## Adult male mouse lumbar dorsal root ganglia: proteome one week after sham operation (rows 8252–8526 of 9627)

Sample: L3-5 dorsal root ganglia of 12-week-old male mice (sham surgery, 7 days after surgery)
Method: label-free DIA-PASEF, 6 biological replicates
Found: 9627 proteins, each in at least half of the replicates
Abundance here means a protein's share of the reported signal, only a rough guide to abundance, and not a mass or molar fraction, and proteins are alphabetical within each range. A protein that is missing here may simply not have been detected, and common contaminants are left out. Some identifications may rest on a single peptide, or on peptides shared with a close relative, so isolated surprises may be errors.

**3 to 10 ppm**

| gene name | protein id | protein |
| --- | --- | --- |
| A3galt2 | Q3V1N9 | Alpha-1,3-galactosyltransferase 2 |
| Aass | Q99K67 | Alpha-aminoadipic semialdehyde synthase, mitochondrial |
| Abhd17c | Q8VCV1 | Alpha/beta hydrolase domain-containing protein 17C |
| Actg1 | P63260 | Actin, cytoplasmic 2 |
| Adam19 | O35674 | Disintegrin and metalloproteinase domain-containing protein 19 |
| Adamtsl1 | Q8BLI0 | ADAMTS-like protein 1 |
| Adcy6 | Q01341 | Adenylate cyclase type 6 |
| Adgrg2 | Q8CJ12 | Adhesion G-protein coupled receptor G2 |
| Adhfe1 | Q8R0N6 | Hydroxyacid-oxoacid transhydrogenase, mitochondrial |
| Adprm | Q99KS6 | Manganese-dependent ADP-ribose/CDP-alcohol diphosphatase |
| Ahdc1 | Q6PAL7 | Transcription factor Gibbin |
| Akap7 | Akap7 |  |
| Ankrd13b | Q5F259 | Ankyrin repeat domain-containing protein 13B |
| Apbb2 | Q9DBR4 | Amyloid beta precursor protein binding family B member 2 |
| Aplp1 | Q03157 | Amyloid beta precursor like protein 1 |
| Apobec2 | Q9WV35 | C->U-editing enzyme APOBEC-2 |
| Arel1 | Q8CHG5 | Apoptosis-resistant E3 ubiquitin protein ligase 1 |
| Armcx5 | Q3UZB0 | Armadillo repeat-containing X-linked protein 5 |
| Arpp21 | Q9DCB4 | cAMP-regulated phosphoprotein 21 |
| Asb13 | Q8VBX0 | Ankyrin repeat and SOCS box protein 13 |
| Atg14 | Q8CDJ3 | Beclin 1-associated autophagy-related key regulator |
| Atg4c | Q811C2 | Cysteine protease ATG4C |
| B9d2 | Q3UK10 | B9 domain-containing protein 2 |
| Caap1 | Q8VDY9 | Caspase activity and apoptosis inhibitor 1 |
| Camta2 | Q80Y50 | Calmodulin-binding transcription activator 2 |
| Cd302 | Q9DCG2 | CD302 antigen |
| Cdan1 | Q8CC12 | Codanin-1 |
| Cdk10 | Q3UMM4 | Cyclin-dependent kinase 10 |
| Cdyl | Q9WTK2 | Chromodomain Y-like protein |
| Cenpb | P27790 | Major centromere autoantigen B |
| Cep162 | Q6ZQ06 | Centrosomal protein of 162 kDa |
| Chchd5 | Q9CQP3 | Coiled-coil-helix-coiled-coil-helix domain-containing protein 5 |
| Chia | Q91XA9 | Acidic mammalian chitinase |
| Chst15 | Q91XQ5 | Carbohydrate sulfotransferase 15 |
| Cldn12 | Q9ET43 | Claudin-12 |
| Clec2d | Q91V08 | C-type lectin domain family 2 member D |
| Cnep1r1 | Q3UJ81 | Nuclear envelope phosphatase-regulatory subunit 1 |
| Col4a4 | Q9QZR9 | Collagen alpha-4(IV) chain |
| Col8a2 | P25318 | Collagen alpha-2(VIII) chain |
| Cpt1b | Q924X2 | Carnitine O-palmitoyltransferase 1, muscle isoform |
| Creg2 | Q8BGC9 | Protein CREG2 |
| Crisp1 | Q03401 | Cysteine-rich secretory protein 1 |
| Csgalnact2 | Q8C1F4 | Chondroitin sulfate N-acetylgalactosaminyltransferase 2 |
| Cyp2f2 | P33267 | Cytochrome P450 2F2 |
| Dcp1b | Q3U564 | mRNA-decapping enzyme 1B |
| Ddx25 | Q9QY15 | ATP-dependent RNA helicase DDX25 |
| Ddx49 | Q4FZF3 | Probable ATP-dependent RNA helicase DDX49 |
| Ddx52 | Q8K301 | Probable ATP-dependent RNA helicase DDX52 |
| Ddx59 | Q9DBN9 | Probable ATP-dependent RNA helicase DDX59 |
| Dennd5b | A2RSQ0 | DENN domain-containing protein 5B |
| Desi1 | Q9CQT7 | Desumoylating isopeptidase 1 |
| Dnajb8 | Q9QYI7 | DnaJ homolog subfamily B member 8 |
| Dram2 | Q9CR48 | DNA damage-regulated autophagy modulator protein 2 |
| Dtx2 | Q8R3P2 | Probable E3 ubiquitin-protein ligase DTX2 |
| Dync2i2 | Q5U4F6 | Cytoplasmic dynein 2 intermediate chain 2 |
| Dync2li1 | Q8K0T2 | Cytoplasmic dynein 2 light intermediate chain 1 |
| Dyrk1b | Q9Z188 | Dual specificity tyrosine-phosphorylation-regulated kinase 1B |
| E2f4 | Q8R0K9 | Transcription factor E2F4 |
| Ebf3/Ebf4 | O08791 | Transcription factor COE3 |
| Edrf1 | Q6GQV7 | Erythroid differentiation-related factor 1 |
| Efcab14 | Q8BGQ6 | EF-hand calcium-binding domain-containing protein 14 |
| Eif1ad | Q3THJ3 | Probable RNA-binding protein EIF1AD |
| Eps8l3 | Q91WL0 | Epidermal growth factor receptor kinase substrate 8-like protein 3 |
| Ess2 | O70279 | Splicing factor ESS-2 homolog |
| F5 | O88783 | Coagulation factor V |
| Fgd5 | Q80UZ0 | FYVE, RhoGEF and PH domain-containing protein 5 |
| Fhod3 | Q76LL6 | FH1/FH2 domain-containing protein 3 |
| Flywch2 | Q9CQE9 | FLYWCH family member 2 |
| Fndc10 | A2A9Q0 | Fibronectin type III domain-containing protein 10 |
| Foxc1 | Q61572 | Forkhead box protein C1 |
| Foxc2 | Q61850 | Forkhead box protein C2 |
| Fv4 | P11370 | Retrovirus-related Env polyprotein from Fv-4 locus |
| Fzr1 | Q9R1K5 | Fizzy-related protein homolog |
| Gabpb2 | P81069 | GA-binding protein subunit beta-2 |
| Galnt11 | Q921L8 | Polypeptide N-acetylgalactosaminyltransferase 11 |
| Galnt7 | Q80VA0 | N-acetylgalactosaminyltransferase 7 |
| Gbgt1 | Q8VI38 | Globoside alpha-1,3-N-acetylgalactosaminyltransferase 1 |
| Gemin7 | Q9CWY4 | Gem-associated protein 7 |
| Gldc | Q91W43 | Glycine dehydrogenase (decarboxylating), mitochondrial |
| Gpatch1 | Q9DBM1 | G patch domain-containing protein 1 |
| Gprc5c | Q8K3J9 | G-protein coupled receptor family C group 5 member C |
| Gps2 | Q921N8 | G protein pathway suppressor 2 |
| Hapln4 | Q80WM4 | Hyaluronan and proteoglycan link protein 4 |
| Hdac5 | Q9Z2V6 | Histone deacetylase 5 |
| Hipk2 | Q9QZR5 | Homeodomain-interacting protein kinase 2 |
| Hmga2 | P52927 | High mobility group protein HMGI-C |
| Ice1 | E9Q286 | Little elongation complex subunit 1 |
| Idnk | Q8R0J8 | Probable gluconokinase |
| Ifi203 | O35368 | Interferon-activable protein 203 |
| Ifnar2 | O35664 | Interferon alpha/beta receptor 2 |
| Ift46 | Q9DB07 | Intraflagellar transport protein 46 homolog |
| Iglc2/Iglc3 | P01844 | Ig lambda-2 chain C region |
| Ing5 | Q9D8Y8 | Inhibitor of growth protein 5 |
| Insrr | Q9WTL4 | Insulin receptor-related protein |
| Isg20 | Q9JL16 | Interferon-stimulated gene 20 kDa protein |
| Itga9 | B8JK39 | Integrin alpha-9 |
| Jak3 | Q62137 | Tyrosine-protein kinase JAK3 |
| Kansl2 | Q8BQR4 | KAT8 regulatory NSL complex subunit 2 |
| Kat8 | Q9D1P2 | Histone acetyltransferase KAT8 |
| Kcnk1 | O08581 | Potassium channel subfamily K member 1 |
| Kctd21 | Q3URF8 | BTB/POZ domain-containing protein KCTD21 |
| Kdm5c | P41230 | Lysine-specific demethylase 5C |
| Kmt2d | Q6PDK2 | Histone-lysine N-methyltransferase 2D |
| Kti12 | Q9D1R2 | Protein KTI12 homolog |
| Lacc1 | Q8BZT9 | Purine nucleoside phosphorylase LACC1 |
| Lipt1 | Q8VCM4 | Lipoyl amidotransferase LIPT1, mitochondrial |
| Lrp10 | Q7TQH7 | Low-density lipoprotein receptor-related protein 10 |
| Lrp6 | O88572 | Low-density lipoprotein receptor-related protein 6 |
| Lrrc25 | Q8K1T1 | Leucine-rich repeat-containing protein 25 |
| Lrrc58 | Q3UGP9 | Leucine-rich repeat-containing protein 58 |
| Lrrcc1 | Q69ZB0 | Leucine-rich repeat and coiled-coil domain-containing protein 1 |
| Luzp2 | Q8BGY3 | Leucine zipper protein 2 |
| Malsu1 | Q9CWV0 | Mitochondrial assembly of ribosomal large subunit protein 1 |
| Matn4 | O89029 | Matrilin-4 |
| Med11 | Q9D8C6 | Mediator of RNA polymerase II transcription subunit 11 |
| Med21 | Q9CQ39 | Mediator of RNA polymerase II transcription subunit 21 |
| Mettl5 | Q8K1A0 | rRNA N(6)-adenosine-methyltransferase METTL5 |
| Mex3c | Q05A36 | RNA-binding E3 ubiquitin-protein ligase MEX3C |
| Mlkl | Q9D2Y4 | Mixed lineage kinase domain-like protein |
| Mmp25 | Q3U435 | Matrix metalloproteinase-25 |
| Mphosph6 | Q9D1Q1 | M-phase phosphoprotein 6 |
| Mrgprd | Q91ZB8 | Mas-related G-protein coupled receptor member D |
| Mrm2 | Q9CPY0 | rRNA methyltransferase 2, mitochondrial |
| Mthfs | Q9D110 | 5-formyltetrahydrofolate cyclo-ligase |
| Mtus2 | Q3UHD3 | Microtubule-associated tumor suppressor candidate 2 homolog |
| Myot | Q9JIF9 | Myotilin |
| Mzt2 | Q9CQ25 | Mitotic-spindle organizing protein 2 |
| Naa80 | Q9R123 | N-alpha-acetyltransferase 80 |
| Narf | Q9CYQ7 | Nuclear prelamin A recognition factor |
| Ncf2 | O70145 | Neutrophil cytosol factor 2 |
| Nfe2l1 | Q61985 | Endoplasmic reticulum membrane sensor NFE2L1 |
| Ngdn | Q9DB96 | Neuroguidin |
| Nktr | P30415 | NK-tumor recognition protein |
| Nol8 | Q3UHX0 | Nucleolar protein 8 |
| Nos1 | Q9Z0J4 | Nitric oxide synthase 1 |
| Nos1ap | Q9D3A8 | Carboxyl-terminal PDZ ligand of neuronal nitric oxide synthase protein |
| Nrxn3 | Nrxn3 |  |
| Nsmce2 | Q91VT1 | E3 SUMO-protein ligase NSE2 |
| Nsrp1 | Q5NCR9 | Nuclear speckle splicing regulatory protein 1 |
| Nudt13 | Q8JZU0 | NAD(P)H pyrophosphatase NUDT13, mitochondrial |
| Nxt1 | Q9QZV9 | NTF2-related export protein 1 |
| Ostm1 | Q8BGT0 | Osteopetrosis-associated transmembrane protein 1 |
| Ovos | Ovos |  |
| Pan2 | Q8BGF7 | PAN2-PAN3 deadenylation complex catalytic subunit Pan2 |
| Pan3 | Q640Q5 | PAN2-PAN3 deadenylation complex subunit Pan3 |
| Papss2 | O88428 | Bifunctional 3'-phosphoadenosine 5'-phosphosulfate synthase 2 |
| Paqr5 | Q9DCU0 | Membrane progestin receptor gamma |
| Parp10 | Q8CIE4 | Protein mono-ADP-ribosyltransferase PARP10 |
| Paxip1 | Q6NZQ4 | PAX-interacting protein 1 |
| Pbp2 | Q8VIN1 | Phosphatidylethanolamine-binding protein 2 |
| Pbx2 | O35984 | Pre-B-cell leukemia transcription factor 2 |
| Pcdha4/Pcdha7 | O88689 | Protocadherin alpha-4 |
| Pcdhb14/Pcdhb18/Pcdhb8 | Q6PB90 | Protocadherin beta-14 |
| Pclo | Q9QYX7 | Protein piccolo |
| Pcmtd2 | Q8BHD8 | Protein-L-isoaspartate O-methyltransferase domain-containing protein 2 |
| Pcsk5 | Q04592 | Proprotein convertase subtilisin/kexin type 5 |
| Pde4c | Q3UEI1 | 3',5'-cyclic-AMP phosphodiesterase 4C |
| Pde8a | O88502 | High affinity cAMP-specific and IBMX-insensitive 3',5'-cyclic phosphodiesterase 8A |
| Pex2 | P55098 | Peroxisome biogenesis factor 2 |
| Pgpep1 | Q9ESW8 | Pyroglutamyl-peptidase 1 |
| Phactr3 | Q8BYK5 | Phosphatase and actin regulator 3 |
| Phf8 | Q80TJ7 | Histone lysine demethylase PHF8 |
| Phlda1 | Q62392 | Pleckstrin homology-like domain family A member 1 |
| Phyhd1 | Q9DB26 | Phytanoyl-CoA dioxygenase domain-containing protein 1 |
| Pif1 | Q80SX8 | ATP-dependent DNA helicase PIF1 |
| Pigl | Q5SX19 | N-acetylglucosaminyl-phosphatidylinositol de-N-acetylase |
| Pigq | Q9QYT7 | Phosphatidylinositol N-acetylglucosaminyltransferase subunit Q |
| Pik3ip1 | Q7TMJ8 | Phosphoinositide-3-kinase-interacting protein 1 |
| Plin1 | Q8CGN5 | Perilipin-1 |
| Polg2 | Q9QZM2 | DNA polymerase subunit gamma-2 |
| Polr2m | Q6P6I6 | DNA-directed RNA polymerase II subunit GRINL1A |
| Polr3e | Q9CZT4 | DNA-directed RNA polymerase III subunit RPC5 |
| Polr3g | Q6NXY9 | DNA-directed RNA polymerase III subunit RPC7 |
| Polr3h | Q9D2C6 | DNA-directed RNA polymerase III subunit RPC8 |
| Pou3f2 | P31360 | POU domain, class 3, transcription factor 2 |
| Ppp1r14b | Q62084 | Protein phosphatase 1 regulatory subunit 14B |
| Ppp2r3c | Q9JK24 | Serine/threonine-protein phosphatase 2A regulatory subunit B'' subunit gamma |
| Prdm12 | A2AJ77 | PR domain zinc finger protein 12 |
| Prkch | P23298 | Protein kinase C eta type |
| Prkd2 | Q8BZ03 | Serine/threonine-protein kinase D2 |
| Prr12 | E9PYL2 | Proline-rich protein 12 |
| Ptov1 | Q91VU8 | Prostate tumor-overexpressed gene 1 protein homolog |
| Ptpn14 | Q62130 | Tyrosine-protein phosphatase non-receptor type 14 |
| Pus10 | Q9D3U0 | tRNA pseudouridine synthase Pus10 |
| Rab37 | Q9JKM7 | Ras-related protein Rab-37 |
| Rai1 | Q61818 | Retinoic acid-induced protein 1 |
| Rapgef3 | Q8VCC8 | Rap guanine nucleotide exchange factor 3 |
| Rassf4 | Q8CB96 | Ras association domain-containing protein 4 |
| Rbmx2 | Q8R0F5 | RNA-binding motif protein, X-linked 2 |
| Rbpms | Q9WVB0 | RNA-binding protein with multiple splicing |
| Retnlg | Q8K426 | Resistin-like gamma |
| Rhod | P97348 | Rho-related GTP-binding protein RhoD |
| Rhoq | Q8R527 | Rho-related GTP-binding protein RhoQ |
| Rin2 | Q9D684 | Ras and Rab interactor 2 |
| Ripk3 | Q9QZL0 | Receptor-interacting serine/threonine-protein kinase 3 |
| Rnasel | Q05921 | 2-5A-dependent ribonuclease |
| Rnf135 | Q9CWS1 | E3 ubiquitin-protein ligase RNF135 |
| Ror2 | Q9Z138 | Tyrosine-protein kinase transmembrane receptor ROR2 |
| Rpain | Q9CWY9 | RPA-interacting protein |
| Rpusd2 | Q149F1 | Pseudouridylate synthase RPUSD2 |
| Rrn3 | B2RS91 | RNA polymerase I-specific transcription initiation factor RRN3 |
| Rsbn1 | Q80T69 | Lysine-specific demethylase 9 |
| Rusc2 | Q80U22 | AP-4 complex accessory subunit RUSC2 |
| Scube1 | Q6NZL8 | Signal peptide, CUB and EGF-like domain-containing protein 1 |
| Sdc2 | P43407 | Syndecan-2 |
| Sel1l3 | Q80TS8 | Protein sel-1 homolog 3 |
| Selenoi | Q80TA1 | Ethanolaminephosphotransferase 1 |
| Selenok | Q9JLJ1 | Selenoprotein K |
| Senp1 | P59110 | Sentrin-specific protease 1 |
| Sesn1 | P58006 | Sestrin-1 |
| Sgpp2 | Q810K3 | Sphingosine-1-phosphate phosphatase 2 |
| Shh | Q62226 | Sonic hedgehog protein |
| Sirt1 | Q923E4 | NAD-dependent protein deacetylase sirtuin-1 |
| Ski | Q60698 | Ski oncogene |
| Slc17a7 | Q3TXX4 | Vesicular glutamate transporter 1 |
| Slc25a38 | Q91XD8 | Mitochondrial glycine transporter |
| Slc26a2 | Q62273 | Sulfate transporter |
| Slc2a13 | Q3UHK1 | Proton myo-inositol cotransporter |
| Slc35f2 | Q7TML3 | Solute carrier family 35 member F2 |
| Slc35g2 | D3YVE8 | Solute carrier family 35 member G2 |
| Slc4a8 | Q8JZR6 | Electroneutral sodium bicarbonate exchanger 1 |
| Slc5a6 | Q5U4D8 | Sodium-dependent multivitamin transporter |
| Slc5a7 | Q8BGY9 | High affinity choline transporter 1 |
| Slitrk1 | Q810C1 | SLIT and NTRK-like protein 1 |
| Smurf2 | A2A5Z6 | E3 ubiquitin-protein ligase SMURF2 |
| Smyd1 | P97443 | Histone-lysine N-methyltransferase Smyd1 |
| Sp2 | Q9D2H6 | Transcription factor Sp2 |
| Speg | Q62407 | Striated muscle-specific serine/threonine-protein kinase |
| Spen | Q62504 | Msx2-interacting protein |
| Spock3 | Q8BKV0 | Testican-3 |
| Ss18 | Q62280 | Protein SSXT |
| Supt7l | Q9CZV5 | STAGA complex 65 subunit gamma |
| Tab2 | Q99K90 | TGF-beta-activated kinase 1 and MAP3K7-binding protein 2 |
| Taf2 | Q8C176 | Transcription initiation factor TFIID subunit 2 |
| Taf6 | Q62311 | Transcription initiation factor TFIID subunit 6 |
| Taf9/Taf9b | Q8VI33 | Transcription initiation factor TFIID subunit 9 |
| Tafa2 | Q7TPG7 | Chemokine-like protein TAFA-2 |
| Tbc1d8 | Q9Z1A9 | TBC1 domain family member 8 |
| Tceal1 | Q921P9 | Transcription elongation factor A protein-like 1 |
| Tctn1 | Q8BZ64 | Tectonic-1 |
| Tfb2m | Q3TL26 | Dimethyladenosine transferase 2, mitochondrial |
| Tfeb | Q9R210 | Transcription factor EB |
| Thra | P63058 | Thyroid hormone receptor alpha |
| Tma16 | Q9CR02 | Translation machinery-associated protein 16 |
| Tmem130 | Q6NXM3 | Transmembrane protein 130 |
| Tmem151a | Q6GQT5 | Transmembrane protein 151A |
| Tmem234 | Q8R1E7 | Transmembrane protein 234 |
| Tmem59l | Q7TNI2 | Transmembrane protein 59-like |
| Tmem79 | Q9D709 | Transmembrane protein 79 |
| Tnfaip8l2 | Q9D8Y7 | Tumor necrosis factor alpha-induced protein 8-like protein 2 |
| Tnr | Q8BYI9 | Tenascin-R |
| Trim14 | Q8BVW3 | Tripartite motif-containing protein 14 |
| Trim72 | Q1XH17 | Tripartite motif-containing protein 72 |
| Trnp1 | Q80ZI1 | TMF-regulated nuclear protein 1 |
| Tspan4 | Q9DCK3 | Tetraspanin-4 |
| Ttyh3 | Q6P5F7 | Protein tweety homolog 3 |
| Tubg2 | Q8VCK3 | Tubulin gamma-2 chain |
| Twsg1 | Q9EP52 | Twisted gastrulation protein homolog 1 |
| Ufsp1 | Q9CZP0 | Ufm1-specific protease 1 |
| Uri1 | Q3TLD5 | Unconventional prefoldin RPB5 interactor |
| Usp28 | Q5I043 | Ubiquitin carboxyl-terminal hydrolase 28 |
| Utp23 | Q9CX11 | rRNA-processing protein UTP23 homolog |
| Utp25 | Q8BTT6 | U3 small nucleolar RNA-associated protein 25 homolog |
| Wrap73 | Q9JM98 | WD repeat-containing protein WRAP73 |
| Ypel3 | P61237 | Protein yippee-like 3 |
| Zbp1 | Q9QY24 | Z-DNA-binding protein 1 |
| Zbtb11 | G5E8B9 | Zinc finger and BTB domain-containing protein 11 |
| Zfyve28 | Q6ZPK7 | Lateral signaling target protein 2 homolog |
| Znf276 | Q8CE64 | Zinc finger protein 276 |
| Znf318 | Q99PP2 | Zinc finger protein 318 |
| Znf385b | Q8BXJ8 | Zinc finger protein 385B |
| Znf451 | Q8C0P7 | E3 SUMO-protein ligase ZNF451 |
| Znf652 | Q5DU09 | Zinc finger protein 652 |
| Znf672 | Q99LH4 | Zinc finger protein 672 |
| Znf687 | Q9D2D7 | Zinc finger protein 687 |